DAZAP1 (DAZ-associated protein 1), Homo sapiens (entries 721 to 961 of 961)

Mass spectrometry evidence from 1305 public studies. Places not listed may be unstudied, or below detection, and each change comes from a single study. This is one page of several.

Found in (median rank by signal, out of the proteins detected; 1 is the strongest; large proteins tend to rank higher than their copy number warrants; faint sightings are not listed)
* HFF-1 cells (Homo sapiens with Human betaherpesvirus 5) [no. 2600 of 5100 (1 study)]
* LM2 cells [no. 3200 of 7400 (1 study)]
* bronchoalveolar lavage fluid [no. 2100 of 3300 (2 studies, 1300 to 2900)]
* dorsolateral prefrontal cortex [no. 2000 of 2800 (1 study)]
* colon submucosa/wall [no. 2000 of 3000 (1 study)]
* interventricular septum [no. 2700 of 5400 (1 study)]
* skeletal muscle fibers [no. 2100 of 3200 (1 study)]
* myocardium [no. 2900 of 6000 (1 study)]
* Hs 578T cells [no. 2800 of 5600 (2 studies, 2400 to 3200)]
* fibroblasts (Homo sapiens with Human betaherpesvirus 5) [no. 3100 of 6900 (1 study)]
* hepatic progenitor cells [no. 2200 of 3400 (1 study)]
* bone marrow mesenchymal stem cells [no. 2400 of 4000 (3 studies, 1100 to 2500)]
* placenta barrier model [no. 3200 of 7000 (1 study)]
* 2-cell embryo [no. 3000 of 6100 (1 study)]
* craniopharyngioma [no. 2300 of 3600 (1 study)]
* fibroblasts (Homo sapiens with Murine respirovirus) [no. 3300 of 7300 (1 study)]
* differentiated neural progenitor cells [no. 3000 of 5900 (1 study)]
* RERF-LC-KJ cells [no. 2200 of 3300 (1 study)]
* entorhinal cortex [no. 2800 of 4800 (1 study)]
* iPSC-derived neural cells [no. 3600 of 8300 (1 study)]
* hippocampus [no. 2600 of 4200 (3 studies, 2400 to 2700)]
* colon goblet cells [no. 3300 of 6800 (1 study)]
* mammary xenograft tumor (Homo sapiens with Mus musculus) [no. 3700 of 8100 (1 study)]
* limbal epithelial stem cells [no. 2600 of 4100 (1 study)]
* blastocyst [no. 3200 of 5800 (1 study)]
* MRC-5 cells [no. 3200 of 5900 (1 study)]
* MRC-5 cells (Homo sapiens with Simian adenovirus Y25 with Severe acute respiratory syndrome coronavirus 2) [no. 3200 of 5900 (1 study)]
* tumor [no. 3400 of 6200 (1 study)]
* CA1 region of hippocampus [no. 3100 of 5300 (1 study)]
* KM12SM cells [no. 3500 of 6700 (1 study)]
* iPSC-derived cardioids [no. 2900 of 4600 (1 study)]
* anterior lens capsule [no. 3200 of 5500 (1 study)]
* pelvis bone marrow [no. 3200 of 5500 (1 study)]
* KM12L4a cells [no. 3300 of 5600 (1 study)]
* intracellular in epithelial cells (Pseudomonas aeruginosa with Homo sapiens) [no. 2900 of 4200 (1 study)]
* iPSC-derived neuronal cells [no. 4000 of 7600 (1 study)]
* MDA-MB-231-LM2 cells [no. 3400 of 5600 (1 study)]
* Huh7 cells (Homo sapiens with MERS coronavirus) [no. 3900 of 6900 (1 study)]
* liver spheroids [no. 3600 of 5900 (1 study)]
* pleura [no. 3600 of 5500 (1 study)]
* HFFF2 cells (Homo sapiens with Human betaherpesvirus 5) [no. 4000 of 6800 (1 study)]
* ovarian clear cell carcinoma cells [no. 3800 of 6100 (1 study)]
* KM12C cells [no. 4100 of 6800 (1 study)]
* K029A cells [no. 4000 of 6300 (1 study)]
* HaCaT cells (Homo sapiens with Human alphaherpesvirus 1) [no. 3900 of 5800 (1 study)]
* kidney tubular epithelial cells [no. 5000 of 9200 (1 study)]
* MCF7 and T47D cells [no. 4500 of 7400 (1 study)]
* iPSC-derived astrocytes (Homo sapiens with JC polyomavirus) [no. 4600 of 7600 (1 study)]
* HFFF2 cells [no. 4300 of 6700 (1 study)]
* KBM-7 cells [no. 5200 of 7500 (1 study)]

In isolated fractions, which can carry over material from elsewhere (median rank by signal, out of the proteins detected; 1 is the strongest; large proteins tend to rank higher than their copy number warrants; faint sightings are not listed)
* MDS-L cells, nucleus [no. 54 of 2400 (1 study)]
* KBM-7 cells, chromatin [no. 200 of 3200 (1 study)]
* BEAS-2B cells, nucleus [no. 220 of 3600 (1 study)]
* hippocampus, lysis buffer extract [no. 250 of 4300 (1 study)]
* MDA-MB-231 cells, nucleus [no. 270 of 4600 (1 study)]
* NGP cells, plasma membrane [no. 290 of 5500 (1 study)]
* HEK293 cells, nucleoplasm [no. 260 of 3700 (2 studies, 190 to 330)]
* Jurkat cells, nucleus [no. 190 of 1900 (1 study)]
* REH cells, nucleus [no. 160 of 1400 (1 study)]
* HEK293F cells, nucleus [no. 330 of 5100 (1 study)]
* pancreatic cancer cell lines, nucleus [no. 260 of 2800 (1 study)]
* SU-DHL-5 cells, chromatin [no. 310 of 3400 (1 study)]
* naive pluripotent stem cells, chromatin [no. 440 of 5600 (1 study)]
* HD-MB03 cells, nucleus [no. 280 of 2200 (1 study)]
* HEK293F cells, sucrose cushion pellet [no. 280 of 2000 (1 study)]
* retina, lysis buffer extract [no. 450 of 4400 (1 study)]
* HAP1 cells, nucleus [no. 340 of 2400 (1 study)]
* U2OS cells, chromatin [no. 440 of 3600 (2 studies, 200 to 670)]
* HEK293 cells, Sarkosyl-soluble fraction [no. 440 of 3300 (1 study)]
* HEK293T cells, FUS droplets [no. 400 of 2400 (1 study)]
* foreskin fibroblasts, nucleus [no. 580 of 4500 (1 study)]
* coronary artery endothelial cells, nucleus [no. 300 of 1200 (1 study)]
* pancreatic cancer cell lines, cell surface [no. 530 of 3600 (1 study)]
* kidney organoids, cellular fraction [no. 570 of 4100 (1 study)]
* kidney organoids, extracellular matrix [no. 550 of 3500 (1 study)]
* HL-60 cells, nucleus [no. 340 of 1300 (1 study)]
* Kelly cells, plasma membrane [no. 570 of 3400 (1 study)]
* A549 cells, nucleus [no. 400 of 1500 (1 study)]
* 16HBE14o- cells, microvesicles [no. 660 of 3800 (1 study)]
* OMM2.5 cells, extracellular vesicles [no. 450 of 1600 (1 study)]
* brain microvascular endothelial cells, extracellular vesicles [no. 610 of 2900 (1 study)]
* rhabdomyosarcoma cells, membranes [no. 820 of 4500 (1 study)]
* frontal cortex, sarkosyl-insoluble fraction [no. 590 of 2100 (1 study)]
* HCT116 cells, nucleus [no. 760 of 3500 (3 studies, 380 to 990)]
* engineered vascular tissue, ECM-enriched extract (guanidine) [no. 1200 of 7800 (1 study)]
* IMR-90 cells, insoluble fraction [no. 1100 of 7300 (1 study)]
* fibroblasts, nucleus (Homo sapiens with Murine respirovirus) [no. 1100 of 6600 (1 study)]
* HCT116 cells, culture medium [no. 670 of 2400 (1 study)]
* fibroblasts, nucleus [no. 1100 of 6600 (1 study)]
* glioblastoma cells, mitochondria-associated membranes [no. 1200 of 7500 (1 study)]
* HEK293 cells, chromatin [no. 940 of 4500 (1 study)]
* LS1034 cells, culture medium [no. 1100 of 5700 (1 study)]
* Man-13 embryonic stem cells, culture medium [no. 690 of 2300 (1 study)]
* KG-1a cells, SMA-resistant membranes [no. 750 of 2700 (1 study)]
* MDA-MB-231 cells, cytosol [no. 1000 of 4200 (1 study)]
* iPSC-derived cardiac fibroblast matrix, decellularized extracellular matrix [no. 1200 of 5700 (1 study)]
* retina, RIPA buffer extract [no. 1200 of 4600 (1 study)]
* engineered vascular tissue, soluble extract [no. 1600 of 8100 (1 study)]
* HEK293 cells, soluble fraction [no. 1200 of 4300 (1 study)]
* HEK293F cells, cytoplasm [no. 1400 of 5700 (1 study)]
* neuroblastoma xenograft, plasma membrane [no. 1300 of 4400 (1 study)]
* K562 cells, NP-40-soluble fraction [no. 1500 of 5400 (1 study)]
* foreskin fibroblasts, cytoplasm [no. 1600 of 5900 (1 study)]
* IMR-90 cells, soluble fraction [no. 1800 of 7100 (1 study)]
* angular gyrus, sarkosyl-insoluble fraction [no. 2100 of 7500 (1 study)]

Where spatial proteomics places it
* nucleus [U2OS cells, NCI-H1568 cells, NCI-H1975 cells, NCI-H2009 cells, NCI-H727 cells, Flp-In 293 cells, HEK293 cells]

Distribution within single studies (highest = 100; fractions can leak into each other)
* haematopoietic and lymphoid cancer cell lines 100, prostate cancer cell lines 92, bone cancer cell lines 87, esophagus cancer cell lines 82, down to thyroid cancer cells 37
* induced pluripotent stem cells 100, cortical neurons 38, neural progenitor cells 25
* induced pluripotent stem cells 100, embryoid bodies 98, foreskin fibroblasts 55
* HT-29 cells 100, induced pluripotent stem cells 75, RKO cells 42
* EOL-1 cells 100, HEL92.1.7 cells 95, MOLM-13 cells 94, RS4;11 cells 89, down to SET-2 cells 36
* PLC/PRF/5 cells 100, HuH-1 cells 91, Hep3B cells 89, HLE cells 88, down to HuH-6 cells 25
* Panc 10.05 cells 100, MIA PaCa-2 cells 92, HPAC cells 84, PANC-1 cells 70, down to SW1990 cells 44
* PLC/PRF/5 cells 100, HuH-1 cells 91, Hep3B cells 89, HLE cells 88, down to Huh-6 cells 25
* PANC-1 and stellate cell co-culture 100, PANC-1 cells 94, pancreatic stellate cells 9
* fractions of neural stem cells: nucleus 100, whole 32, cytosol 22

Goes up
* doxycycline-induced EWSR1-FLI1 knockdown vs untreated, in human A673 Ewing sarcoma cells with doxycycline-inducible EWSR1-FLI1 shRNA: 1.5x (n=3)
* triple-negative breast tumor vs matched adjacent non-tumor tissue, in surgically resected breast tissue from patients with triple-negative breast cancer: 1.6x (n=9)
* 5 uM alpha-amanitin (24 h) vs DMSO control, in secretome (conditioned medium) of human Huh-7 cells: 1.3x (n=2)
* ATG12 knockout vs wild type, in day-12 induced neurons derived from human H9 embryonic stem cells: 1.4x (n=3)
* iPSC 201B7 vs parental dermal fibroblasts, in human induced pluripotent stem cells 201B7 vs human dermal fibroblasts HDF1388 in culture: 2.6x (n=3)
* Crohn's disease vs healthy control, in intestinal biopsies (ileum or colon) from newly diagnosed, treatment-naive patients and healthy controls: 1.7x (n=67)
* JC polyomavirus infection (day 21) vs mock infection, in small extracellular vesicles from the supernatant of human iPSC-derived astrocytes: quantified only in JCPyV D21 (n=4)
* JC polyomavirus infection (day 28) vs mock infection, in small extracellular vesicles from the supernatant of human iPSC-derived astrocytes: quantified only in JCPyV D28 (n=4)
* activation for 6 h vs unstimulated, in human Jurkat T cells: 1.9x (n=3)
* hepatocellular carcinoma tumor vs adjacent non-tumor tissue, in liver tissue from patients with hepatocellular carcinoma: 1.5x (n=124)
* lymphocyte-rich hepatocellular carcinoma vs adjacent normal tissue, in formalin-fixed paraffin-embedded liver tissue from patients with hepatocellular carcinoma: 2.2x (n=13)
* hypoxia (1% O2) vs normoxia, in mitochondria isolated from human MCF-7 cells: 2.9x
* 100 nM crenolanib vs DMSO control, in extracellular vesicles secreted by human MOLM-14 acute myeloid leukemia cells: 1.4x (n=3)
* 500 nM decitabine vs untreated, in human SKOV3-IP1 ovarian cancer cells: 1.5x (n=3)
* SW620 vs SW480 cells, in human SW620 colorectal adenocarcinoma cells vs human SW480 colorectal adenocarcinoma cells: 1.5x (n=3)
* reconditioning with whole blood vs decellularized, in tissue-engineered human veins: 2.2x (n=15)

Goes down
* 2-cell embryo vs germinal vesicle oocyte, in human oocytes and preimplantation embryos from clinically discarded material: 7.8x (n=2)
* osteogenic induction for 14 days vs growth medium (day 0), mock control cells, in human ASC/TERT1 adipose-derived mesenchymal stem cells carrying an empty vector: 1.7x (n=3)
* adipogenic differentiation (14 days) vs undifferentiated, in human bone marrow-derived mesenchymal stromal cells expanded in culture: 2.5x (n=5)
* day 25 vs day 0 of differentiation, in human cerebral organoids derived from stem cells: 1.5x (n=4)
* day 43 vs day 0 of differentiation, in human cerebral organoids derived from stem cells: 1.7x (n=4)
* day 70 vs day 0 of differentiation, in human cerebral organoids derived from stem cells: 1.8x (n=4)
* day 120 vs day 0 of differentiation, in human cerebral organoids derived from stem cells: 1.7x (n=4)
* conversion into adipocyte-like cells vs non-converted fibroblasts, in normal human dermal fibroblasts cultured in vitro: 2.4x (n=6)
* CSC-enriched spheroids in serum-free 3D culture vs adherent parental cells in serum-containing medium, in human HCT116 colorectal cancer cells: 2.2x (n=3)
* day 12 of hepatogenic differentiation vs day 0 undifferentiated, in human induced pluripotent stem cells undergoing hepatogenic differentiation: 1.9x (n=4)
* day 12 of HC3X differentiation vs day 0 undifferentiated, in human induced pluripotent stem cells undergoing hepatogenic differentiation: 2.5x (n=4)
* day 20 of HC3X differentiation vs day 0 undifferentiated, in human induced pluripotent stem cells undergoing hepatogenic differentiation: 2.1x (n=4)
* ionizing radiation-induced senescence vs proliferating cells, in human hTERT RPE-1 retinal pigment epithelial cells: 1.7x (n=4)
* Ngn2-induced neurons (18 days) vs hiPSCs, in human hiPSC-derived Ngn2-induced neurons vs human hiPSCs: 3.4x (n=2)
* day 4 vs day 0 of neuronal differentiation, in H9 human embryonic stem cells differentiating into induced neurons by NGN2 induction: 1.4x (n=2)
* day 6 vs day 0 of neuronal differentiation, in H9 human embryonic stem cells differentiating into induced neurons by NGN2 induction: 1.5x (n=2)
* 9 days of differentiation vs undifferentiated iPSCs, in human iPSC-derived NGN2-induced glial-free excitatory neurons (igNeurons) differentiated from iPSCs: 1.9x (n=3)
* day 40 neurons vs undifferentiated iPSCs, in human iPSC-derived NGN2-induced glial-free excitatory neurons (igNeurons) differentiated from iPSCs: 3.8x (n=3)
* day 7 of neuronal induction vs undifferentiated iPSCs, in human iPSC-derived cells carrying doxycycline-inducible NGN2, cultured feeder-free: 2.1x (n=3)
* day 14 of neuronal induction vs undifferentiated iPSCs, in human iPSC-derived cells carrying doxycycline-inducible NGN2, cultured feeder-free: 2.8x (n=3)
* day 60 vs day 5 of maturation, cTnC D65A mutant, in human iPSC-derived cardiomyocytes: 2x (n=3)
* iPSC-derived endothelial cells (day 21) vs undifferentiated iPSCs, in human iPSC-derived endothelial cells vs human induced pluripotent stem cells: 2.3x (n=3)
* day 17 of differentiation vs day 0, in human induced pluripotent stem cells differentiated into keratinocytes in culture: 1.5x (n=5)
* day 3 of neuronal differentiation vs undifferentiated iPSCs, in human KOLF2.1J iPSCs differentiated into neurons in culture: 1.6x (n=5)
* day 7 of neuronal differentiation vs undifferentiated iPSCs, in human KOLF2.1J iPSCs differentiated into neurons in culture: 1.8x (n=5)
* day 14 of neuronal differentiation vs undifferentiated iPSCs, in human KOLF2.1J iPSCs differentiated into neurons in culture: 1.6x (n=5)
* day 21 of neuronal differentiation vs undifferentiated iPSCs, in human KOLF2.1J iPSCs differentiated into neurons in culture: 1.9x (n=5)
* day 28 of neuronal differentiation vs undifferentiated iPSCs, in human KOLF2.1J iPSCs differentiated into neurons in culture: 1.9x (n=5)
* day 4 of differentiation vs day 0 iPSCs, in human Ff-I01 iPSCs differentiated into hepatocyte-like cells in 2D culture: 1.6x (n=2)
* day 7 of differentiation vs day 0 iPSCs, in human Ff-I01 iPSCs differentiated into hepatocyte-like cells in 2D culture: 1.3x (n=3)
* day 9 of differentiation vs day 0 iPSCs, in human Ff-I01 iPSCs differentiated into hepatocyte-like cells in 2D culture: 1.7x (n=3)
* day 11 of differentiation vs day 0 iPSCs, in human Ff-I01 iPSCs differentiated into hepatocyte-like cells in 2D culture: 1.6x (n=3); this study has 2 more such comparisons
* MYLIP knockdown vs non-targeting control, in lysosomes isolated by Lyso-IP from human K562 CRISPRi cells (total lysosomal extract): 1.5x (n=3)
* ATP6V1E1 knockdown vs non-targeting control, in lysosomes isolated by Lyso-IP from human K562 CRISPRi cells (total lysosomal extract): 2.2x (n=3)
* M1 macrophages vs monocytes, in monocyte-derived myeloid cells from healthy human blood donors vs monocytes from healthy human blood donors: 2.4x (n=3)
* palbociclib (7 days) vs DMSO, in serum-containing medium, in human MDA-MB-231 breast cancer cells: 1.6x (n=2)
* palbociclib (7 days) vs DMSO, serum-free medium for the last 24 h, in human MDA-MB-231 breast cancer cells: 1.4x (n=3)
* day 10 vs day 1 of differentiation, without IGF1, in primary human myotubes differentiated in culture from skeletal muscle myoblasts in serum-free medium: 1.6x (n=4)
* day 10 vs day 1 of differentiation, with IGF1, in primary human myotubes differentiated in culture from skeletal muscle myoblasts in serum-free medium: 1.6x (n=4)
* neural progenitor cells vs pluripotent stem cells, in neural progenitor cells differentiated from human induced pluripotent stem cells vs human induced pluripotent stem cells: 3.8x (n=6)
* day 21 neural stem cells vs day 0 iPSCs, in 3D neural stem cell spheroids derived from human SBAD2 iPSCs by neural induction vs human SBAD2 induced pluripotent stem cells: 2.2x (n=5)
* PC3 prostate cancer cells vs benign RWPE-1 cells, both in MEM, in human PC3 prostate cancer cells vs human RWPE-1 benign prostate epithelial cells: 1.9x (n=3)
* olaparib plus abiraterone (24 h) vs untreated, in patient-derived organoids from metastatic prostate cancer (line B110L): 1.6x (n=2)
* olaparib plus abiraterone vs olaparib alone (24 h), in patient-derived organoids from metastatic prostate cancer (line B110L): 1.7x (n=2)
* day 3 vs day 0 of neuronal induction, 2D culture, in human ReNcell neural stem cells differentiated into neurons: 1.4x (n=2)
* day 8 vs day 0 of neuronal induction, 2D culture, in human ReNcell neural stem cells differentiated into neurons: 1.8x (n=2)
* day 18 vs day 0 of neuronal induction, 2D culture, in human ReNcell neural stem cells differentiated into neurons: 2.6x (n=2)
* day 8 vs day 0 of neuronal induction, 3D culture, in human ReNcell neural stem cells differentiated into neurons: 1.7x (n=2)
* day 18 vs day 0 of neuronal induction, 3D culture, in human ReNcell neural stem cells differentiated into neurons: 2.1x (n=2)
* 8 days vs 0 min of differentiation, in human pluripotent stem cells differentiating into cerebral organoids: 1.3x (n=4)
* PMA-differentiated M0 macrophages vs undifferentiated THP-1 monocytes, in PMA-differentiated human THP-1 macrophages vs human THP-1 cells: 1.8x (n=3)
* lytic reactivation vs latent, both UV-crosslinked, in XRNAX interphase extracts from KSHV-infected human TREx-BCBL1-RTA cells: 1.8x (n=2)
* temozolomide for 6 days vs untreated, in human U251 glioblastoma cells under continuous temozolomide treatment: 2x (n=5)
* temozolomide for 10 days vs untreated, in human U251 glioblastoma cells under continuous temozolomide treatment: 1.6x (n=5)

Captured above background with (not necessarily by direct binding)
* wild-type (0 h) CK1α pull-down vs CK1α knockout, in anti-CK1α immunoprecipitates from human cultured cells: 2.8x (n=4)
* wild-type (2 h) CK1α pull-down vs CK1α knockout, in anti-CK1α immunoprecipitates from human cultured cells: 3.2x (n=4)
* XIST RNA FISH+ labeling vs control, in streptavidin pull-downs of biotinylated proteins from fixed human cultured cells: 2.4x (n=3)
* RBM42-APEX2 pull-down vs parental control without APEX2, untreated, in streptavidin pull-downs of biotinylated nuclear proteins from human HCT116 cells: 39x (n=3)
* RBM42-APEX2 pull-down vs parental control without APEX2, both etoposide-treated, in streptavidin pull-downs of biotinylated nuclear proteins from human HCT116 cells: quantified only in RBM42-APEX2 etoposide (n=3)
* BioID-Myc-EYA4 pull-down vs BioID-Myc alone, in streptavidin pull-downs of biotinylated proteins from human HEK293T cells expressing BioID-Myc constructs: 7.8x (n=4)
* FLAG-YARS1 pull-down vs FLAG tag alone, in anti-FLAG pull-downs from human HEK293T cells transfected with FLAG-tagged YARS1 vs anti-FLAG pull-downs from human HEK293T cells transfected with FLAG tag only: quantified only in FLAG-YARS1 (n=3)
* Af1521 beads vs empty beads, with wild-type PARP14 expressed, in Af1521 macrodomain pull-downs from human HEK293T cells expressing YFP-PARP14 vs empty control-bead pull-downs from human HEK293T cells expressing YFP-PARP14: quantified only in WT Af1521 (n=5, technical repeats)
* PRICKLE2 miniTurboID vs miniTurboID alone, in streptavidin pull-downs of biotinylated proteins from human HEK293 T-REx cells expressing miniTurboID-V5: 3.6x (n=5)
* PRICKLE3 miniTurboID vs miniTurboID alone, in streptavidin pull-downs of biotinylated proteins from human HEK293 T-REx cells expressing miniTurboID-V5: 3.8x (n=5)
* single-stranded DNA oligomer 034 pull-down vs beads only, in lysates of interferon-treated, differentiated HBV-replicating HepG2H1.3 cells, pulled down with streptavidin beads: quantified only in ssDNA 034 (n=4)
* single-stranded DNA oligomer 035 pull-down vs beads only, in lysates of interferon-treated, differentiated HBV-replicating HepG2H1.3 cells, pulled down with streptavidin beads: quantified only in ssDNA 035 (n=4)
* double-stranded DNA oligomer 034 pull-down vs beads only, in lysates of interferon-treated, differentiated HBV-replicating HepG2H1.3 cells, pulled down with streptavidin beads: quantified only in dsDNA 034 (n=4)
* cZNF292 circRNA probe pull-down vs control probe pull-down, in 2'O-Me RNA antisense affinity purifications from human umbilical vein endothelial cells (HUVEC) lysates: 4.1x (n=8)
* probe BG137 pull-down vs control beads, in streptavidin bead pull-downs from lysate of human INA-6 myeloma cells: 22x (n=3)
* probe BG138 pull-down vs control beads, in streptavidin bead pull-downs from lysate of human INA-6 myeloma cells: 3.8x (n=3)
* ERα-Flag BAR without doxycycline vs with doxycycline (ERα-Flag silenced), in anti-Flag BAR pull-downs from human MCF7-Tet-Off cells with inducible ERα-Flag: 11x (n=3)
* ERα BAR vs no-primary-antibody control, in BAR pull-downs from human MCF7 cells: quantified only in ERα BAR (n=3)
* ERα pull-down vs IgG, both dTRIM24-treated, in RIME pull-downs from human MCF-7 cells: 3.7x (n=4)
* anti-ER pull-down vs rabbit IgG, both DMSO-treated, in RIME pull-downs from human MCF7 cells: 3.1x (n=4)
* anti-ER pull-down vs rabbit IgG, both Nutlin-treated, in RIME pull-downs from human MCF7 cells: 2.8x (n=4)
* 1 µM XO44 probe vs no probe (DMSO only), in XO44 probe pull-downs from human MV4-11 cells: 2.6x (n=2)
* 5' triphosphate ssRNA vs 5' hydroxyl ssRNA, in nucleic acid affinity pull-downs from lysates of human THP-1 cells: 4.1x (n=3)
* 5' cap0 dsRNA vs 5' hydroxyl dsRNA, in nucleic acid affinity pull-downs from lysates of human THP-1 cells: 110x (n=4)
* G3BP1-APEX vs NES-APEX pull-down, both with DMSO and arsenate stress, in streptavidin pull-downs of APEX-biotinylated proteins from tetracycline-induced human U2OS cells under sodium arsenate stress: 7.6x (n=3)
* G3BP1-APEX vs NES-APEX pull-down, both with QUMA-1 and arsenate stress, in streptavidin pull-downs of APEX-biotinylated proteins from tetracycline-induced human U2OS cells under sodium arsenate stress: 9.7x (n=4)
* MX2-TurboID fusion vs TurboID released from MX2 (T2A control), no interferon, in streptavidin pull-downs of biotinylated proteins from human U87-MG cells expressing doxycycline-induced MX2 constructs with TurboID: quantified only in MX2 -IFN (n=4)
* MX2-TurboID fusion vs TurboID released from MX2 (T2A control), both infected with HSV-1, in streptavidin pull-downs of biotinylated proteins from human U87-MG cells expressing doxycycline-induced MX2 constructs with TurboID: 4.1x (n=4)

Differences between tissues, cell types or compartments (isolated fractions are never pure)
* embryonal carcinoma cells vs foreskin fibroblasts, in Homo sapiens: 1.5x higher (n=3)
* CAF secretome vs colorectal cancer cell secretome, in Homo sapiens culture medium: 1.5x lower (n=9)
* isolated cerebral vessels vs bulk cortical tissue, in cortical brain tissue of healthy adult humans: 2.3x lower (n=4)
* nucleus vs cytoplasm in mock-infected cells, in Homo sapiens cultured cells: 17x higher (n=4)
* embryonic stem cells vs foreskin fibroblasts, in Homo sapiens: 1.7x higher (n=3)
* fibroblasts vs iPSCs, in Homo sapiens: 1.8x lower (n=3)
* foreskin fibroblasts vs HS980 embryonic stem cells, in Homo sapiens: 1.5x lower (n=3)
* nuclear vs cytoplasmic fraction, mock-infected, in Homo sapiens foreskin fibroblasts: 4.5x higher (n=3)
* plasma membrane vs crude membrane in hCMEC/D3 cells, in Homo sapiens hCMEC/D3 cells: 2x lower (n=3)
* nuclear fraction vs cytoplasmic fraction, in Homo sapiens HEK293F cells: 6.2x higher (n=4)
* hepatic stellate cells vs hepatocytes, in Homo sapiens: 2.9x higher (n=3)
* HepG2 cells vs PH5CH hepatocytes, in Homo sapiens: 1.7x higher (n=3)
* HT-29 cells vs iPSCs, in Homo sapiens: 1.3x higher (n=3)
* HUVECs vs iPSCs, in Homo sapiens: 2.3x lower (n=3)
* hiPS cells vs HEK293 cells, both carrying inducible KRAB-dCas9, in Homo sapiens: 1.7x higher (n=3)
* CD44-negative GLAST-negative oligodendrocyte-like cells vs CD44-positive GLAST-positive astrocyte-like cells, in sorted cells of the IDH1-mutant astrocytoma-derived line LGG275 after growth factor withdrawal: 2x higher (n=3)
* liver sinusoidal endothelial cells vs hepatocytes, in Homo sapiens: 2.2x higher (n=3)
* low-density vs normal-density neutrophils, both from G-CSF-treated donors, in Homo sapiens: 2.1x higher (n=6)
* nucleus vs whole cell input, in human neural stem cells: 2.9x higher (n=4)
* nucleus vs cytosol, in human neural stem cells: 4.3x higher (n=4)
* hSYN1::dTomato+ neurons vs SOX2::EGFP+ progenitors at day 40, in Homo sapiens: 1.5x higher (n=3)
* PC3 vs 22RV1 cells, both vehicle controls in full medium, in Homo sapiens: 3.9x lower (n=2)
* RKO cells vs iPSCs, in Homo sapiens: 1.7x lower (n=3)
* SCC-25 cells vs HSC-6 cells, in Homo sapiens: 1.7x lower (n=3)
* skull vs pelvis, in Homo sapiens: 1.6x lower (n=15)

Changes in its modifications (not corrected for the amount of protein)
* K43 acetylation (Q96EP5): HDAC3 knockout with catalytically inactive HDAC3 vs wild type, in human HAP1 cells: 1.4x higher (n=3)
* K45 acetylation (Q96EP5): HDAC3 knockout with catalytically inactive HDAC3 vs wild type, in human HAP1 cells: 1.9x higher (n=3)